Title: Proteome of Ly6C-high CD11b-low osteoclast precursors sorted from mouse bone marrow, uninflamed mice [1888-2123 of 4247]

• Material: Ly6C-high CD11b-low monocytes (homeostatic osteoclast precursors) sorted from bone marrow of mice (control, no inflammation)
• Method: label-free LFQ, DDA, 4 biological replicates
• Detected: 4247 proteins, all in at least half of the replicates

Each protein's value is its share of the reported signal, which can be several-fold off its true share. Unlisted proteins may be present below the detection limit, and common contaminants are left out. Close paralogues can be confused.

rank	gene	amount (ppm)	detected in
1888	Tyms	43	4/4
1889	Snx12	43	4/4
1890	Rel	43	4/4
1891	Ppp1r2	43	4/4
1892	Cisd2	43	4/4
1893	Def6	43	4/4
1894	Syf2	43	4/4
1895	Ctdp1	43	4/4
1896	Snx6	43	4/4
1897	Gfm1	43	4/4
1898	Fam76b	43	4/4
1899	Rela	43	4/4
1900	Atg3	43	4/4
1901	Dpf2	43	4/4
1902	Pfdn1	43	4/4
1903	Akap8	43	4/4
1904	Vcpip1	43	4/4
1905	Ppp4r3a	43	4/4
1906	Gps1	43	4/4
1907	Isoc2a	43	4/4
1908	Cops5	43	4/4
1909	Prcp	43	4/4
1910	Ube4b	43	4/4
1911	Cdc40	43	4/4
1912	Ppp2r5d	43	4/4
1913	Mtap	42	4/4
1914	Myg1	42	4/4
1915	Anapc1	42	4/4
1916	Cdc73	42	4/4
1917	Brd2	42	4/4
1918	Psmg1	42	4/4
1919	Arrb2	42	4/4
1920	Nhsl2	42	4/4
1921	Ptpn18	42	4/4
1922	Bin1	42	4/4
1923	App	42	4/4
1924	Rbm15	42	4/4
1925	Svil	42	4/4
1926	Rexo2	42	4/4
1927	Srsf9	42	4/4
1928	Nptn	42	4/4
1929	Hmgb3	42	4/4
1930	Naxe	42	4/4
1931	Padi2	42	4/4
1932	Mthfd2	42	4/4
1933	Bacc1	41	4/4
1934	Slc25a10	41	4/4
1935	Brd4	41	4/4
1936	Atox1	41	4/4
1937	Fip1l1	41	4/4
1938	Itga4	41	4/4
1939	Clic4	41	4/4
1940	Glrx5	41	4/4
1941	Scaf11	41	4/4
1942	Ddx47	41	4/4
1943	Nup107	41	4/4
1944	Nub1	41	4/4
1945	Strn	41	4/4
1946	Rbm17	41	4/4
1947	Lrrc40	41	4/4
1948	Aatf	41	4/4
1949	Tbcd	41	4/4
1950	Dcun1d1	41	4/4
1951	Gatd1	41	4/4
1952	Nudt5	41	4/4
1953	Clasp2	40	4/4
1954	Zw10	40	4/4
1955	Gm14325	40	4/4
1956	Chd1	40	4/4
1957	Smarcb1	40	4/4
1958	Bphl	40	4/4
1959	Samm50	40	4/4
1960	Rap1gds1	40	4/4
1961	Nek9	40	4/4
1962	Pmpcb	40	4/4
1963	Cwc22	40	4/4
1964	Fnbp1	40	4/4
1965	Usp47	40	4/4
1966	Faf1	40	4/4
1967	Gnpda1	40	4/4
1968	Uba6	40	4/4
1969	Chmp1b1	40	4/4
1970	Ndufb9	40	4/4
1971	H6pd	40	4/4
1972	Arrb1	40	4/4
1973	Prim1	40	4/4
1974	Mtmr3	40	4/4
1975	Ddx27	40	4/4
1976	Suz12	40	4/4
1977	Ostc	40	4/4
1978	Rab31	40	4/4
1979	Kgd4	39	4/4
1980	C1qbp	39	4/4
1981	Sp3	39	4/4
1982	Nqo2	39	4/4
1983	Hirip3	39	4/4
1984	Cops6	39	4/4
1985	Ech1	39	4/4
1986	Lrrc8d	39	4/4
1987	Utp14a	39	4/4
1988	Acsl5	39	4/4
1989	Kifc1	39	4/4
1990	Cdk11b	39	4/4
1991	Epb41	39	4/4
1992	Nvl	39	4/4
1993	Rbbp5	39	4/4
1994	Tmt1a	39	4/4
1995	Ndufa6	39	4/4
1996	Sort1	39	4/4
1997	Igbp1	39	4/4
1998	Nup160	39	4/4
1999	Sptlc1	39	4/4
2000	Eri1	39	4/4
2001	Rap1a	39	4/4
2002	Elp1	39	4/4
2003	Larp4b	39	4/4
2004	Tubg1/Tubg2	39	4/4
2005	Atp5mk	39	4/4
2006	Eefsec	39	4/4
2007	Abhd11	39	4/4
2008	Ppwd1	39	4/4
2009	Ciapin1	38	4/4
2010	Rnps1	38	4/4
2011	D8Ertd738e	38	4/4
2012	Naaa	38	4/4
2013	Acap2	38	4/4
2014	Wdr77	38	4/4
2015	Cep55	38	4/4
2016	Fcgr2	38	4/4
2017	Mad2l1	38	4/4
2018	Uqcr10	38	4/4
2019	Spag7	38	4/4
2020	Heatr5b	38	4/4
2021	Chmp2a	38	4/4
2022	Nup62	38	4/4
2023	Ms4a4c	38	4/4
2024	Ndufv2	38	4/4
2025	Vta1	38	4/4
2026	Eif2b4	38	4/4
2027	Keap1	38	4/4
2028	Vps51	38	4/4
2029	Skp1	38	4/4
2030	Ubl5	38	4/4
2031	Lage3	37	4/4
2032	Iars2	37	4/4
2033	Hectd1	37	4/4
2034	Vps25	37	4/4
2035	Thoc6	37	4/4
2036	Psme3ip1	37	4/4
2037	Mesd	37	4/4
2038	Ncstn	37	4/4
2039	Dynlt1	37	4/4
2040	Kdm1a	37	4/4
2041	Dna2	37	4/4
2042	Qrich1	37	4/4
2043	Erlin2	37	4/4
2044	Nip7	37	4/4
2045	S100a9	37	4/4
2046	Itga6	37	4/4
2047	Vat1	37	4/4
2048	Tbl3	37	4/4
2049	Acot8	37	4/4
2050	Arpp19	37	4/4
2051	Nrm	37	4/4
2052	Bri3bp	37	4/4
2053	Ttn	37	4/4
2054	Ufd1	37	4/4
2055	Lipe	37	4/4
2056	Ppp2r5c	37	4/4
2057	Cyth4	37	4/4
2058	Ctr9	37	4/4
2059	Itsn2	37	4/4
2060	Ufl1	37	4/4
2061	Ndufs8	37	4/4
2062	Polr2e	37	4/4
2063	Nop9	36	4/4
2064	Ebna1bp2	36	4/4
2065	Tbc1d13	36	4/4
2066	Rbl1	36	4/4
2067	Gas7	36	4/4
2068	Aqr	36	4/4
2069	Pik3cg	36	4/4
2070	Sipa1	36	4/4
2071	Prmt5	36	4/4
2072	Nipbl	36	4/4
2073	Actbl2	36	4/4
2074	Ubl4a	36	4/4
2075	Ppp4r2	36	4/4
2076	Golga5	36	4/4
2077	Ndufb11	36	4/4
2078	Tmco1	36	4/4
2079	Eea1	36	4/4
2080	Eed	36	4/4
2081	Xpo5	36	4/4
2082	Ly9	36	4/4
2083	Osgep	36	4/4
2084	Ccdc22	36	4/4
2085	Ebp	35	4/4
2086	Tsfm	35	4/4
2087	Cers6	35	4/4
2088	Snx18	35	4/4
2089	Mavs	35	4/4
2090	Mcemp1	35	4/4
2091	Diaph2	35	4/4
2092	Rigi	35	3/4
2093	Dtx3l	35	4/4
2094	Nras	35	4/4
2095	Unc13d	35	4/4
2096	Itpa	35	4/4
2097	Cpsf1	35	4/4
2098	Cnpy4	35	4/4
2099	Rap2b	35	4/4
2100	Gga1	35	4/4
2101	Cluh	35	4/4
2102	Ppp5c	35	4/4
2103	Akap13	35	4/4
2104	Ssu72	35	4/4
2105	Fdxr	35	4/4
2106	Papola	35	4/4
2107	Itga1	34	4/4
2108	Tmed7	34	4/4
2109	Slc25a1	34	4/4
2110	Lsm3	34	4/4
2111	Llph	34	4/4
2112	Heatr1	34	4/4
2113	Nipsnap3b	34	4/4
2114	Gnai3	34	4/4
2115	RtcA	34	4/4
2116	Safb2	34	4/4
2117	Dpm1	34	4/4
2118	Txndc12	34	4/4
2119	Plek	34	4/4
2120	Gpd1l	34	3/4
2121	Tbcb	34	4/4
2122	Fam50a	34	4/4
2123	Usp8	34	4/4